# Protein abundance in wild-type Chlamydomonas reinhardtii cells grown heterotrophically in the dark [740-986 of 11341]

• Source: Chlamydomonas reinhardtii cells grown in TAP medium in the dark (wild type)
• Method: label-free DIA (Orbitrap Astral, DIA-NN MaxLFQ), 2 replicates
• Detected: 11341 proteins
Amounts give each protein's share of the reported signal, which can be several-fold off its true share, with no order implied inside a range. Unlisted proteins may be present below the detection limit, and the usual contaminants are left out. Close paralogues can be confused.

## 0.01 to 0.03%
• ALB3.2 – Inner membrane ALBINO3-like protein 2, chloroplastic
• CFAP20 – Cilia- and flagella-associated protein 20
• CHLRE_01g001100v5 – Uncharacterized protein
• CHLRE_01g004900v5 – DJ-1/PfpI domain-containing protein
• CHLRE_01g004950v5 – DJ-1/PfpI domain-containing protein
• CHLRE_01g005050v5 – Golgi apparatus protein 1
• CHLRE_01g005150v5 – Aminotransferase class V domain-containing protein
• CHLRE_01g016900v5 – Uncharacterized protein
• CHLRE_01g023300v5 – Gfo/Idh/MocA-like oxidoreductase N-terminal domain-containing protein
• CHLRE_01g026550v5 – T-complex protein 1 subunit eta
• CHLRE_01g026600v5 – Uncharacterized protein
• CHLRE_01g031100v5 – PDZ domain-containing protein
• CHLRE_01g042800v5 – Divinyl chlorophyllide a 8-vinyl-reductase, chloroplastic
• CHLRE_01g050100v5 – diaminopimelate decarboxylase
• CHLRE_02g076300v5 – Uroporphyrinogen decarboxylase
• CHLRE_02g079400v5 – Uncharacterized protein
• CHLRE_02g079550v5 – Dynamin-related GTPase
• CHLRE_02g079700v5 – aspartate carbamoyltransferase
• CHLRE_02g080900v5 – glutaredoxin-dependent peroxiredoxin
• CHLRE_02g083800v5 – NAD(P)-binding domain-containing protein
• CHLRE_02g085950v5 – Uncharacterized protein
• CHLRE_02g089100v5 – Coatomer subunit delta
• CHLRE_02g090850v5 – Clp R domain-containing protein
• CHLRE_02g093750v5 – Thioredoxin domain-containing protein
• CHLRE_02g094250v5 – Mitochondrial carrier protein
• CHLRE_02g103550v5 – Uncharacterized protein
• CHLRE_02g107300v5 – 4-hydroxy-tetrahydrodipicolinate synthase
• CHLRE_02g108450v5 – Uncharacterized protein
• CHLRE_02g108900v5 – EF-hand domain-containing protein
• CHLRE_02g110350v5 – C2 domain-containing protein
• CHLRE_02g111450v5 – Uncharacterized protein
• CHLRE_02g118500v5 – Coatomer subunit beta'
• CHLRE_02g147900v5 – Pyruvate kinase
• CHLRE_03g143887v5 – arginine--tRNA ligase
• CHLRE_03g144967v5 – AAA+ ATPase domain-containing protein
• CHLRE_03g145727v5 – tyrosine--tRNA ligase
• CHLRE_03g145747v5 – Chorismate synthase
• CHLRE_03g146487v5 – Uncharacterized protein
• CHLRE_03g153450v5 – Uncharacterized protein
• CHLRE_03g154550v5 – Pyrroline-5-carboxylate reductase
• CHLRE_03g156750v5 – T-complex protein 1 subunit epsilon
• CHLRE_03g158750v5 – RNA helicase
• CHLRE_03g164050v5 – Kinesin motor domain-containing protein
• CHLRE_03g164600v5 – Plasma membrane ATPase
• CHLRE_03g171100v5 – Uncharacterized protein
• CHLRE_03g171350v5 – Translocon Sec61/SecY plug domain-containing protein
• CHLRE_03g173350v5 – CR074 protein
• CHLRE_03g175200v5 – Bacterial surface antigen (D15) domain-containing protein
• CHLRE_03g176250v5 – V-type proton ATPase subunit
• CHLRE_03g177053v5 – TATA-binding protein interacting (TIP20) domain-containing protein
• CHLRE_03g177350v5 – Uncharacterized protein
• CHLRE_03g180250v5 – inositol-3-phosphate synthase
• CHLRE_03g181500v5 – 4-alpha-glucanotransferase
• CHLRE_03g182050v5 – Long-chain-fatty-acid--CoA ligase
• CHLRE_03g183100v5 – Uncharacterized protein
• CHLRE_03g189500v5 – Uncharacterized protein
• CHLRE_03g189950v5 – STI1 domain-containing protein
• CHLRE_03g190500v5 – Glucosidase II subunit alpha
• CHLRE_03g196550v5 – ABM domain-containing protein
• CHLRE_03g196900v5 – Uncharacterized protein
• CHLRE_03g207700v5 – Uncharacterized protein
• CHLRE_03g208000v5 – Single-stranded DNA binding protein Ssb-like OB fold domain-containing protein
• CHLRE_04g214502v5 – UDP-glucose 4-epimerase
• CHLRE_04g216600v5 – AAA+ ATPase domain-containing protein
• CHLRE_04g218150v5 – protein-serine/threonine phosphatase
• CHLRE_04g229700v5 – UTP--glucose-1-phosphate uridylyltransferase
• CHLRE_05g234639v5 – T-complex protein 1 subunit delta
• CHLRE_05g234652v5 – CobW C-terminal domain-containing protein
• CHLRE_05g236000v5 – Protein kinase domain-containing protein
• CHLRE_05g237400v5 – diaminopimelate epimerase
• CHLRE_05g240850v5 – Uncharacterized protein
• CHLRE_05g241300v5 – Sm protein F
• CHLRE_05g242000v5 – Mg-protoporphyrin IX chelatase
• CHLRE_05g244901v5 – Mitochondrial putative NADH:ubiquinone oxidoreductase 6.5 kDa subunit
• CHLRE_05g246800v5 – GUN4-like domain-containing protein
• CHLRE_05g247851v5 – Granulins domain-containing protein
• CHLRE_06g250902v5 – methionine synthase
• CHLRE_06g251000v5 – Uncharacterized protein
• CHLRE_06g251150v5 – Uncharacterized protein
• CHLRE_06g261800v5 – Uncharacterized protein
• CHLRE_06g262900v5 – Phosphofructokinase domain-containing protein
• CHLRE_06g273300v5 – threonine--tRNA ligase
• CHLRE_06g278188v5 – NADH dehydrogenase [ubiquinone] 1 beta subcomplex subunit 7
• CHLRE_06g278211v5 – Uncharacterized protein
• CHLRE_06g278256v5 – Uncharacterized protein
• CHLRE_06g280950v5 – Pyruvate kinase
• CHLRE_06g282000v5 – starch synthase
• CHLRE_06g289950v5 – Uncharacterized protein
• CHLRE_06g292550v5 – Serine/threonine-protein phosphatase
• CHLRE_06g294750v5 – Uncharacterized protein
• CHLRE_06g299650v5 – ATP-dependent Clp protease proteolytic subunit
• CHLRE_06g300550v5 – Uncharacterized protein
• CHLRE_06g300800v5 – Uncharacterized protein
• CHLRE_06g310750v5 – Coatomer subunit gamma
• CHLRE_07g313700v5 – glutamate--tRNA ligase
• CHLRE_07g314100v5 – Ribosomal protein L1
• CHLRE_07g314150v5 – Zeta-carotene desaturase
• CHLRE_07g314900v5 – ATP-dependent RNA helicase
• CHLRE_07g318450v5 – Protein transport protein Sec61 subunit beta
• CHLRE_07g321400v5 – Uncharacterized protein
• CHLRE_07g325600v5 – Glutaredoxin domain-containing protein
• CHLRE_07g328200v5 – PsbP C-terminal domain-containing protein
• CHLRE_07g333900v5 – Putative NADH:ubiquinone oxidoreductase 12.5 kDa subunit
• CHLRE_07g335400v5 – ABC transporter domain-containing protein
• CHLRE_07g347150v5 – Uncharacterized protein
• CHLRE_07g356600v5 – Bifunctional lysine-specific demethylase and histidyl-hydroxylase
• CHLRE_08g358950v5 – MICOS complex subunit MIC60
• CHLRE_08g359300v5 – Choice-of-anchor I domain-containing protein
• CHLRE_08g360550v5 – Copper-containing nitrite reductase
• CHLRE_08g366400v5 – Ubiquitin receptor RAD23
• CHLRE_08g378050v5 – Mitochondrial NADH:ubiquinone oxidoreductase 16 kDa subunit
• CHLRE_08g378550v5 – Uncharacterized protein
• CHLRE_08g385200v5 – Small nuclear ribonucleoprotein E
• CHLRE_09g386400v5 – E1 ubiquitin-activating enzyme
• CHLRE_09g386735v5 – Acetyltransferase component of pyruvate dehydrogenase complex
• CHLRE_09g388726v5 – Uncharacterized protein
• CHLRE_09g389430v5 – phenylalanine--tRNA ligase
• CHLRE_09g390100v5 – Methyltransferase type 11 domain-containing protein
• CHLRE_09g390615v5 – Fungal lipase-type domain-containing protein
• CHLRE_09g390763v5 – Uncharacterized protein
• CHLRE_09g393506v5 – Uncharacterized protein
• CHLRE_09g394102v5 – Guanylate kinase 1
• CHLRE_09g394550v5 – ribose-phosphate diphosphokinase
• CHLRE_09g394850v5 – LrgB-like protein
• CHLRE_09g396650v5 – Phosphate acetyltransferase
• CHLRE_09g397200v5 – Uncharacterized protein
• CHLRE_09g405450v5 – Uncharacterized protein
• CHLRE_09g405850v5 – NADH dehydrogenase subunit 7
• CHLRE_09g406050v5 – CTP synthase
• CHLRE_09g407700v5 – Uncharacterized protein
• CHLRE_09g409100v5 – Uroporphyrinogen-III synthase
• CHLRE_09g409350v5 – Uncharacterized protein
• CHLRE_09g410250v5 – Uncharacterized protein
• CHLRE_09g415800v5 – MI domain-containing protein
• CHLRE_09g416800v5 – Uncharacterized protein
• CHLRE_09g417200v5 – Uncharacterized protein
• CHLRE_10g418100v5 – Proteasome subunit alpha type
• CHLRE_10g421600v5 – threonine--tRNA ligase
• CHLRE_10g438550v5 – Uncharacterized protein
• CHLRE_10g440050v5 – NAD-dependent epimerase/dehydratase domain-containing protein
• CHLRE_10g440450v5 – Photosystem II reaction center Psb28 protein
• CHLRE_10g447800v5 – TROVE domain-containing protein
• CHLRE_10g449550v5 – Glutaredoxin-dependent peroxiredoxin
• CHLRE_10g454150v5 – Maltose O-acetyltransferase
• CHLRE_10g455300v5 – Small nuclear ribonucleoprotein Sm D3
• CHLRE_10g466500v5 – Uncharacterized protein
• CHLRE_11g467350v5 – Acyl-coenzyme A oxidase
• CHLRE_11g467640v5 – Uncharacterized protein
• CHLRE_11g478800v5 – Uncharacterized protein
• CHLRE_11g479050v5 – peptidylprolyl isomerase
• CHLRE_12g490000v5 – S1 motif domain-containing protein
• CHLRE_12g493250v5 – cGMP-dependent protein kinase
• CHLRE_12g496750v5 – NADH:ubiquinone oxidoreductase subunit 8
• CHLRE_12g498100v5 – Eukaryotic translation initiation factor 3 subunit E
• CHLRE_12g498550v5 – Magnesium-protoporphyrin IX methyltransferase C-terminal domain-containing protein
• CHLRE_12g501200v5 – SKP1-like protein
• CHLRE_12g503550v5 – 2-C-methyl-D-erythritol 2,4-cyclodiphosphate synthase
• CHLRE_12g507750v5 – Protein kinase domain-containing protein
• CHLRE_12g508000v5 – Protein TIC 40, chloroplastic
• CHLRE_12g510050v5 – magnesium-protoporphyrin IX monomethyl ester (oxidative) cyclase
• CHLRE_12g510800v5 – Mg-protoporphyrin IX chelatase
• CHLRE_12g512000v5 – Golgi apparatus protein 1
• CHLRE_12g514750v5 – Citrate synthase
• CHLRE_12g515650v5 – Eukaryotic translation initiation factor 3 subunit K
• CHLRE_12g519300v5 – Uncharacterized protein
• CHLRE_12g519350v5 – Prohibitin
• CHLRE_12g523300v5 – Dolichyl-diphosphooligosaccharide--protein glycosyltransferase subunit 1
• CHLRE_12g527550v5 – Uncharacterized protein
• CHLRE_12g529950v5 – MI domain-containing protein
• CHLRE_12g531550v5 – Eukaryotic translation initiation factor 2 subunit beta
• CHLRE_12g534600v5 – Uncharacterized protein
• CHLRE_12g540250v5 – Selenoprotein W
• CHLRE_12g540500v5 – Peroxisomal biogenesis factor 11
• CHLRE_12g541400v5 – Ysc84 actin-binding domain-containing protein
• CHLRE_12g542350v5 – UspA domain-containing protein
• CHLRE_12g543350v5 – S-(hydroxymethyl)glutathione dehydrogenase
• CHLRE_12g546050v5 – 1-deoxy-D-xylulose-5-phosphate reductoisomerase
• CHLRE_12g549300v5 – Putative aquaporin
• CHLRE_12g550702v5 – Cyanobacterial aminoacyl-tRNA synthetase CAAD domain-containing protein
• CHLRE_12g553678v5 – Uncharacterized protein
• CHLRE_12g555150v5 – Putative NADH:ubiquinone oxidoreductase 17.8 kDa subunit
• CHLRE_13g564250v5 – Eukaryotic translation initiation factor 3 subunit A
• CHLRE_13g565450v5 – Adenylosuccinate lyase
• CHLRE_13g565850v5 – Coatomer subunit alpha
• CHLRE_13g566000v5 – Formate--tetrahydrofolate ligase
• CHLRE_13g566650v5 – Long-chain-fatty-acid--CoA ligase
• CHLRE_13g567100v5 – FAD-binding PCMH-type domain-containing protein
• CHLRE_13g573250v5 – Uncharacterized protein
• CHLRE_13g586300v5 – peptidylprolyl isomerase
• CHLRE_13g589450v5 – VWFA domain-containing protein
• CHLRE_13g607050v5 – Sulfurtransferase
• CHLRE_14g617826v5 – Mitochondrial NADH:ubiquinone oxidoreductase 23 kDa subunit
• CHLRE_14g619166v5 – non-specific serine/threonine protein kinase
• CHLRE_14g624201v5 – Thioredoxin domain-containing protein
• CHLRE_14g625802v5 – E3 ubiquitin protein ligase
• CHLRE_14g633750v5 – TOG domain-containing protein
• CHLRE_15g636750v5 – Glutathione S-transferase
• CHLRE_15g638400v5 – UspA domain-containing protein
• CHLRE_16g651923v5 – prolycopene isomerase
• CHLRE_16g653350v5 – UDP-3-O-acyl-N-acetylglucosamine deacetylase
• CHLRE_16g664600v5 – NADH dehydrogenase [ubiquinone] 1 alpha subcomplex subunit 13
• CHLRE_16g671400v5 – Arylsulfatase
• CHLRE_16g671900v5 – Peptidyl-prolyl cis-trans isomerase
• CHLRE_16g672300v5 – HMG box domain-containing protein
• CHLRE_16g676533v5 – EGF-like domain-containing protein
• CHLRE_16g679500v5 – NADH:ubiquinone oxidoreductase B8 subunit
• CHLRE_16g679550v5 – Serpin domain-containing protein
• CHLRE_16g682725v5 – Uncharacterized protein
• CHLRE_16g684400v5 – Protein kinase domain-containing protein
• CHLRE_16g687350v5 – Acyl-coenzyme A oxidase
• CHLRE_16g689087v5 – Reticulon-like protein
• CHLRE_16g690000v5 – Hydroxyproline O-arabinosyltransferase-like domain-containing protein
• CHLRE_16g690500v5 – H/ACA ribonucleoprotein complex subunit 2
• CHLRE_16g693600v5 – Hydroxyproline-rich cell wall protein
• CHLRE_16g693601v5 – Hydroxyproline-rich cell wall protein
• CHLRE_16g694850v5 – Arginine biosynthesis bifunctional protein ArgJ, chloroplastic
• CHLRE_16g696000v5 – Uncharacterized protein
• CHLRE_17g699550v5 – F5/8 type C domain-containing protein
• CHLRE_17g705400v5 – Proteasome subunit alpha type
• CHLRE_17g707900v5 – Uncharacterized protein
• CHLRE_17g710150v5 – AAA+ ATPase domain-containing protein
• CHLRE_17g712100v5 – monodehydroascorbate reductase (NADH)
• CHLRE_17g719900v5 – CBM20 domain-containing protein
• CHLRE_17g729150v5 – RRM domain-containing protein
• CHLRE_17g734300v5 – AIG1-type G domain-containing protein
• CHLRE_17g734900v5 – Carboxypeptidase
• CHLRE_17g738000v5 – Uncharacterized protein
• CHLRE_17g742450v5 – glutathione transferase
• CHLRE_17g743897v5 – thioredoxin-dependent peroxiredoxin
• Cre03.g199800_4532.1.p
• Cre04.g221700_4532.1.p
• Cre06.g268600_4532.1.p
• Cre06.g278163_4532.1.p
• Cre06.g296700_4532.1.p
• Cre06.g304500_4532.1.p
• Cre07.g324200_4532.1.p
• Cre09.g415700_4532.1.p
• Cre10.g435800_4532.1.p
• CreCp.g802301_4532.1.p
• CreCp.g802302_4532.1.p
• CreCp.g802307_4532.1.p
• CreCp.g802325_4532.1.p
• CreMt.g802339_4532.1.p
• CreMt.g802340_4532.1.p
• LHCSR1 – Light-harvesting complex stress-related protein 1, chloroplastic
• TOC34 – Translocase of chloroplast 34 homolog, chloroplastic
• YPTC6 – Ras-related protein YPTC6